phosphoglycerate mutase 1 (XP_017291889.1), Kryptolebias marmoratus

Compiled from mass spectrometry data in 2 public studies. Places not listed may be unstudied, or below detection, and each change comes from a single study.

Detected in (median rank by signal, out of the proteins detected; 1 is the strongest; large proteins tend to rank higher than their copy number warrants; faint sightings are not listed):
- forebrain	rank 160 of 1200 (1 study)
- brain	rank 130 of 810 (1 study)
- liver	rank 510 of 800 (1 study)